== Mus musculus Peptidyl-prolyl cis-trans isomerase FKBP2 (Fkbp2) (entries 1 to 214 of 429) ==

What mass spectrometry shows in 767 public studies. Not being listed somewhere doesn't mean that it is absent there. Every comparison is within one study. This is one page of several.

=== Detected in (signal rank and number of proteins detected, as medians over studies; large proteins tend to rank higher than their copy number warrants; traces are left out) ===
pancreatic islets — rank 94 of 5700 (6 studies, 43 to 700)
MIN6 cells — rank 100 of 5600 (2 studies, 37 to 160)
mini-oocytes — rank 110 of 6000 (1 study)
prostate — rank 100 of 3100 (2 studies, 74 to 130)
gonadal white adipocytes — rank 230 of 7600 (1 study)
pancreatic beta cells — rank 140 of 2700 (2 studies, 100 to 180)
mast cells — rank 240 of 6600 (1 study)
midbrain — rank 220 of 5100 (1 study)
Paneth cells (Mus musculus with Salmonella enterica) — rank 260 of 4600 (1 study)
MII oocytes — rank 280 of 5200 (3 studies, 160 to 300)
late 2-cell embryo — rank 280 of 5200 (2 studies, 270 to 300)
hepatoma cells — rank 360 of 8600 (1 study)
IMG microglial cells — rank 360 of 7700 (2 studies, 350 to 360)
Paneth cells — rank 280 of 4600 (1 study)
AML12 cells — rank 260 of 4100 (3 studies, 230 to 890)
gonadal adipose tissue — rank 340 of 6400 (1 study)
splenic red pulp macrophages — rank 340 of 6400 (1 study)
late 1-cell embryo — rank 310 of 5200 (2 studies, 280 to 340)
peritoneal macrophages — rank 370 of 6800 (1 study)
cultured microglia — rank 390 of 7000 (1 study)
subcutaneous white adipose tissue — rank 360 of 6100 (3 studies, 340 to 390)
intestinal epithelial cells — rank 400 of 7300 (1 study)
lung adenocarcinoma cells — rank 370 of 5500 (1 study)
oocytes and preimplantation embryos — rank 260 of 2600 (1 study)
large intestine — rank 440 of 7300 (1 study)
dorsal root ganglion — rank 460 of 7900 (3 studies, 200 to 2200)
small intestine epithelium — rank 340 of 4200 (2 studies, 270 to 420)
adipose tissue — rank 440 of 6500 (1 study)
visceral adipose tissue — rank 440 of 6300 (2 studies, 240 to 640)
sublingual gland — rank 350 of 3900 (1 study)
subcutaneous adipose tissue — rank 450 of 6200 (2 studies, 290 to 610)
J774A.1 cells — rank 440 of 5900 (1 study)
Neuro-2a cells — rank 420 of 5200 (4 studies, 260 to 690)
pancreas — rank 480 of 7000 (3 studies, 190 to 1600)
pancreatic cancer cells — rank 510 of 7100 (1 study)
microglia — rank 460 of 5600 (10 studies, middle half 290 to 730)
stomach — rank 540 of 7700 (3 studies, 340 to 630)
seminal vesicle — rank 150 of 560 (1 study)
renal proximal tubule cells — rank 290 of 2000 (1 study)
primary hepatocytes — rank 450 of 4900 (2 studies, 390 to 510)
RAW264.7 cells — rank 450 of 4900 (5 studies, 360 to 1400)
neuroblastoma tumor — rank 600 of 8200 (2 studies, 290 to 910)
germinal vesicle oocytes — rank 410 of 3800 (2 studies, 310 to 500)
Hoxb8-derived macrophages — rank 480 of 5100 (2 studies, 400 to 550)
sciatic nerve — rank 550 of 6700 (4 studies, 510 to 700)
hippocampal CA pyramidal cell layer — rank 420 of 3800 (1 study)
Hoxb8-derived neutrophils — rank 420 of 3900 (1 study)
Purkinje cells — rank 350 of 2600 (1 study)
Hoxb8 progenitor cells — rank 470 of 4800 (1 study)
submandibular gland — rank 430 of 3900 (1 study)
activated T cells — rank 350 of 2300 (1 study)
paw skin — rank 610 of 6900 (2 studies, 590 to 640)
cortex — rank 480 of 4200 (3 studies, 160 to 1200)
liver-recruited macrophages — rank 530 of 4600 (1 study)
epididymal white adipose tissue — rank 550 of 4800 (5 studies, 240 to 720)
hepatocytes — rank 500 of 3900 (5 studies, 360 to 2500)
MEF cells — rank 580 of 5100 (1 study)
full-grown oocytes — rank 470 of 3200 (2 studies, 260 to 670)
forebrain excitatory neurons — rank 560 of 4700 (1 study)
macrophages — rank 620 of 5500 (2 studies, 430 to 810)
brainstem — rank 600 of 5000 (2 studies, 560 to 630)
sperm — rank 560 of 4200 (3 studies, 420 to 660)
cancer-associated fibroblasts — rank 640 of 5500 (1 study)
forearm bone — rank 700 of 6400 (1 study)
jejunum — rank 650 of 5400 (3 studies, 640 to 1700)
calvaria — rank 600 of 4600 (1 study)
hematopoietic progenitor cells — rank 740 of 6600 (1 study)
brain endothelial cells — rank 640 of 4900 (4 studies, 180 to 870)
glomerulus — rank 650 of 5100 (4 studies, 400 to 1500)
GT1-7 cells — rank 560 of 3700 (1 study)
muscle stem cells — rank 700 of 5900 (2 studies, 650 to 740)
small cell lung cancer cells — rank 700 of 5700 (1 study)
brown adipose tissue — rank 620 of 4300 (11 studies, middle half 580 to 810)
pancreatic epithelial cells — rank 690 of 5400 (1 study)
pelvis — rank 750 of 6100 (1 study)
C2C12 cells — rank 750 of 6100 (2 studies, 560 to 930)
2-cell embryo — rank 410 of 1800 (2 studies, 380 to 450)
dentate gyrus granule cell layer — rank 600 of 3700 (1 study)
C2C12 myotubes — rank 600 of 3700 (4 studies, 280 to 1200)
1-cell embryo — rank 440 of 2000 (2 studies, 420 to 460)
bone marrow-derived macrophages — rank 590 of 3600 (13 studies, middle half 510 to 730)
morula — rank 650 of 4300 (2 studies, 280 to 1000)
cerebellum — rank 680 of 4500 (10 studies, middle half 520 to 960)
intestine — rank 840 of 6000 (4 studies, 550 to 1200)
liver — rank 740 of 4800 (91 studies, middle half 540 to 1000)
metaphase II oocytes — rank 440 of 1600 (1 study)
skin fibroblasts — rank 800 of 5400 (1 study)
cortical neurons — rank 840 of 5800 (6 studies, 430 to 2500)
oocytes — rank 500 of 2000 (7 studies, 170 to 840)
C2C12 myoblasts — rank 460 of 1700 (1 study)
circle of Willis — rank 700 of 4000 (1 study)
small intestine — rank 920 of 6900 (1 study)
intestinal organoids — rank 750 of 4600 (3 studies, 720 to 1700)
femur — rank 680 of 3700 (2 studies, 600 to 760)
MutuDC cells — rank 940 of 6400 (1 study)
dentate gyrus — rank 730 of 3800 (2 studies, 530 to 930)
preosteoclasts — rank 890 of 5600 (1 study)
BV-2 cells — rank 940 of 6000 (5 studies, 500 to 1100)
saliva — rank 630 of 2700 (1 study)
mIMCD-3 cells — rank 870 of 5100 (2 studies, 810 to 930)
spleen — rank 970 of 6300 (12 studies, middle half 780 to 2000)
alveolar macrophages — rank 780 of 4000 (1 study)
cecal submucosal edema — rank 560 of 2100 (1 study)
pluripotent stem cells — rank 1000 of 7000 (1 study)
thymus — rank 1100 of 7800 (3 studies, 990 to 1100)
cortico-hippocampal neurons — rank 780 of 3800 (1 study)
Renca cells — rank 380 of 920 (1 study)
spinal cord macrophages — rank 1200 of 8400 (1 study)
round spermatids — rank 1000 of 6100 (2 studies, 790 to 1200)
kidney tubules — rank 990 of 6100 (2 studies, 890 to 1100)
tear fluid — rank 460 of 1300 (2 studies, 350 to 580)
thoracic aorta — rank 1100 of 7900 (1 study)
hypothalamus — rank 810 of 3900 (9 studies, middle half 390 to 980)
proximal colon — rank 1000 of 5900 (1 study)
astrocytes — rank 1100 of 6800 (2 studies, 220 to 1900)
lineage-negative bone marrow cells — rank 830 of 4000 (1 study)
lacrimal gland — rank 500 of 1500 (1 study)
blood myeloid cells — rank 1000 of 6000 (1 study)
retina — rank 890 of 4500 (9 studies, middle half 730 to 1100)
colon epithelial cells — rank 920 of 4700 (5 studies, 590 to 3100)
spinal cord — rank 780 of 3400 (4 studies, 600 to 1400)
immortalized bone marrow-derived macrophages — rank 920 of 4400 (5 studies, 350 to 1400)
ileum — rank 830 of 3600 (2 studies, 700 to 960)
embryonic fibroblasts — rank 1000 of 5300 (26 studies, middle half 700 to 1400)
embryo — rank 1000 of 5400 (2 studies, 330 to 1700)
granulosa cells — rank 800 of 3200 (1 study)
LSK hematopoietic stem and progenitor cells — rank 550 of 1500 (1 study)
4-cell embryo — rank 590 of 1700 (4 studies, 300 to 700)
tenocytes — rank 1100 of 6200 (1 study)
KPK cells — rank 860 of 3700 (1 study)
KP-1 cells — rank 870 of 3600 (1 study)
Hoxb8-FL cells — rank 740 of 2600 (1 study)
natural killer cells — rank 980 of 4600 (2 studies, 300 to 1700)
mammary tumor cells — rank 760 of 2800 (2 studies, 430 to 1100)
bone marrow — rank 970 of 4400 (4 studies, 760 to 1300)
mixed forebrain culture — rank 840 of 3300 (1 study)
cortical cultures — rank 960 of 4200 (1 study)
frontal cortex — rank 960 of 4200 (3 studies, 590 to 1200)
fetal liver HSPCs — rank 910 of 3800 (1 study)
bone marrow-derived macrophages (Mus musculus with Mycobacterium avium) — rank 690 of 2100 (1 study)
cardiac outflow tract — rank 1200 of 6200 (1 study)
colon — rank 860 of 3300 (12 studies, middle half 820 to 1000)
embryonic cerebral cortex — rank 1200 of 6200 (2 studies, 1100 to 1300)
peritoneal exudate cells — rank 1000 of 4700 (1 study)
testis — rank 1100 of 5200 (9 studies, middle half 680 to 1300)
BMA3.1A7 cells — rank 1100 of 5500 (1 study)
8-cell embryo — rank 670 of 1900 (4 studies, 570 to 1300)
distal colon — rank 1200 of 6000 (1 study)
Hepa 1-6 cells — rank 1200 of 6100 (2 studies, 670 to 1800)
CD8+ T cells — rank 1300 of 6500 (14 studies, middle half 960 to 1900)
bone marrow-derived dendritic cells — rank 850 of 2900 (2 studies, 820 to 870)
cytotoxic T cells — rank 1300 of 6600 (5 studies, 1000 to 1300)
cortical GFP-negative cells — rank 1100 of 4700 (1 study)
hippocampal neurons — rank 1400 of 7300 (2 studies, 680 to 2000)
MPC3 cells — rank 800 of 2500 (1 study)
superior mesenteric artery — rank 790 of 2400 (1 study)
aortic arch — rank 710 of 1900 (2 studies, 450 to 970)
liver sinusoidal endothelial cells — rank 1300 of 6500 (1 study)
glomeruli — rank 1600 of 9700 (1 study)
kidney — rank 1100 of 4800 (28 studies, middle half 820 to 1300)
Pfa1 embryonic fibroblasts — rank 720 of 1900 (1 study)
brain — rank 1200 of 5000 (42 studies, middle half 720 to 1900)
bone marrow-derived dendritic cells (Mus musculus with Murine coronavirus) — rank 840 of 2600 (1 study)
CLU177 cells — rank 1100 of 4100 (1 study)
striatum — rank 1300 of 5700 (7 studies, 310 to 3200)
reprogrammed hepatocytes — rank 1000 of 3800 (1 study)
hippocampus — rank 1100 of 4400 (39 studies, middle half 790 to 1500)
lung — rank 1200 of 5400 (20 studies, middle half 900 to 1700)
intestinal crypts — rank 1100 of 3800 (2 studies, 370 to 1700)
ovary — rank 1400 of 6900 (2 studies, 1300 to 1600)
kidney medullary cells — rank 1100 of 4200 (1 study)
NIH-3T3 cells — rank 1100 of 4300 (9 studies, middle half 740 to 1700)
cerebral cortex — rank 1200 of 5000 (13 studies, middle half 960 to 2100)
spermatocytes — rank 1500 of 7000 (1 study)
cortical cultures (Mus musculus with Human alphaherpesvirus 1) — rank 1100 of 4100 (1 study)
medial forebrain bundle — rank 690 of 1500 (1 study)
peritoneal mast cells — rank 1200 of 4700 (1 study)
colon absorptive progenitor cells — rank 740 of 1600 (1 study)
colon enterocytes — rank 700 of 1500 (1 study)
bone marrow neutrophils — rank 1200 of 4000 (3 studies, 270 to 1800)
marginal zone B cells — rank 1300 of 4900 (1 study)
colon secretory progenitor cells — rank 620 of 1100 (1 study)
splenic marginal zone B cells — rank 1300 of 4900 (1 study)
neocortex — rank 1300 of 5100 (1 study)
cerebrospinal fluid — rank 810 of 1900 (3 studies, 780 to 890)
ventral tegmental area — rank 1000 of 3200 (1 study)
neural stem cells — rank 1200 of 4000 (3 studies, 990 to 1600)
pre-B cells — rank 1000 of 3000 (2 studies, 930 to 1100)
aortic root — rank 940 of 2400 (1 study)
calvarial osteoblasts — rank 1300 of 4800 (1 study)
blastocyst — rank 1300 of 4300 (4 studies, 970 to 1300)
lymph node fibroblastic reticular cells — rank 1000 of 2800 (1 study)
gonadal white adipose tissue — rank 620 of 1000 (1 study)
activated B cells — rank 1700 of 7800 (2 studies, 1200 to 2200)
suprachiasmatic nucleus — rank 750 of 1500 (1 study)
right atrium — rank 1400 of 5500 (2 studies, 690 to 2200)
neural retina — rank 1500 of 6200 (2 studies, 1400 to 1700)
blood progenitor cells — rank 1800 of 8300 (1 study)
hippocampal graft (Homo sapiens with Mus musculus) — rank 1700 of 7600 (1 study)
Ba/F3 cells — rank 1400 of 4900 (3 studies, 920 to 1800)
cecum — rank 1300 of 4200 (1 study)
left atrium — rank 1500 of 5300 (2 studies, 770 to 2100)
bEnd.3 cells — rank 1500 of 5300 (2 studies, 1000 to 1900)
Pfa1 cells — rank 1300 of 4100 (1 study)
AML cells — rank 1500 of 5600 (1 study)
lung neutrophils — rank 1300 of 4000 (2 studies, 1100 to 1400)
RAW264.7 cells (Mus musculus with Streptococcus suis) — rank 1100 of 2800 (1 study)
leukemia stem cells — rank 1600 of 6100 (2 studies, 580 to 2600)
RIL-175 cells — rank 890 of 1900 (1 study)
CD4+ T cells — rank 1700 of 7100 (7 studies, 660 to 4600)
lung fibroblasts — rank 1700 of 7100 (1 study)
fibroblasts — rank 1600 of 6400 (2 studies, 1000 to 2300)
skeletal muscle — rank 1300 of 3700 (8 studies, middle half 1100 to 1600)
Y1 cells — rank 1200 of 3400 (1 study)